**Mouse liver metabolites after four weeks of high-dose (10%) carbon tetrachloride versus olive oil**

Carbon tetrachloride (CCl4) is a hepatotoxin whose cytochrome P450 2E1-derived radical triggers lipid peroxidation, centrilobular necrosis and, with repeated doses, fibrosis. Mice received 10% CCl4 in olive oil (10 mL/kg) intraperitoneally three times a week for four weeks, and controls received olive oil. Livers were collected 24 hours after the final injection and measured by targeted positive-mode LC-MS/MS.

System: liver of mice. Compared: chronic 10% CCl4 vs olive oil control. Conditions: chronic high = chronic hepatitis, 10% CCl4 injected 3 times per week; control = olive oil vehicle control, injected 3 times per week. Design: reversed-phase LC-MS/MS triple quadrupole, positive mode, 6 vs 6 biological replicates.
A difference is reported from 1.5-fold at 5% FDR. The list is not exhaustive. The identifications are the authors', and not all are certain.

Of 86 compounds tested, 20 were higher and 22 lower in “chronic high” than in “control”.

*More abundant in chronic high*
GABA [7.8x, 6/6 agree, q=5e-07]
Cytidine [6.3x, 6/6 agree, q=5e-07]
Cytosine [4.1x, 6/6 agree, q=3e-06]
Histamine [4x, 6/6 agree, q=6e-06]
Aminoadipic acid [3.7x, 6/6 agree, q=6e-06]
Indole-3-acetic acid [2.9x, 6/6 agree, q=5e-07]
Proline [2.5x, 6/6 agree, q=5e-07]
Homocysteine [2.5x, 6/6 agree, q=0.01]
Homoserine [2.4x, 6/6 agree, q=5e-07]
Glutamic acid [2.2x, 6/6 agree, q=0.002]
Threonine [2.1x, 6/6 agree, q=2e-06]
CMP [2.1x, 6/6 agree, q=0.002]
Pyridoxal [2.1x, 6/6 agree, q=0.0001]
Deoxycytidine [2x, 5/6 agree, q=0.02]
Methionine [1.9x, 6/6 agree, q=0.0006]
N-Acetylmethionine [1.7x, 6/6 agree, q=6e-05]
Sarcosine [1.6x, 6/6 agree, q=6e-05]
Valine [1.5x, 6/6 agree, q=6e-05]
Alanine [1.5x, 6/6 agree, q=0.0001]
Acetylcholine [1.5x, 6/6 agree, q=0.006]

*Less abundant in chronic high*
Taurohyodeoxycholic acid [8.9x, 6/6 agree, q=1e-05]
Taurolithocholic acid [6.2x, 6/6 agree, q=6e-06]
S-Adenosylhomocysteine [5.2x, 6/6 agree, q=4e-08]
CAR 2:0 [4.5x, 6/6 agree, q=6e-05]
Adenine [3.2x, 6/6 agree, q=2e-06]
CAR 6:0 [3.2x, 6/6 agree, q=0.0007]
Taurine [2.9x, 6/6 agree, q=0.0001]
2'-Deoxyadenosine [2.8x, 6/6 agree, q=5e-07]
CAR 16:0 [2.6x, 6/6 agree, q=5e-06]
UMP [2.3x, 6/6 agree, q=0.001]
Thiamine [2.3x, 6/6 agree, q=0.005]
Biotin [2.2x, 6/6 agree, q=0.0009]
Dopamine [2.1x, 6/6 agree, q=0.0001]
Adenosine [2.1x, 6/6 agree, q=1e-05]
Nicotinic acid [2x, 6/6 agree, q=1e-05]
N-Acetylglutamine [1.9x, 6/6 agree, q=0.0002]
AMP [1.9x, 6/6 agree, q=6e-05]
2,4-Diaminobutyric acid [1.9x, 6/6 agree, q=0.0008]
3-Guanidinopropionic acid [1.7x, 5/6 agree, q=0.05]
Dephospho-CoA [1.7x, 5/6 agree, q=0.008]
IMP [1.6x, 6/6 agree, q=0.006]
Thymine [1.6x, 6/6 agree, q=0.01]

Acylcarnitines drop: acetylcarnitine (CAR 2:0) about 4.5-fold, CAR 6:0 about 3.2-fold and CAR 16:0 about 2.6-fold. This may point to altered mitochondrial fatty acid handling. GABA rises almost 8-fold, and taurohyodeoxycholic acid falls almost 9-fold.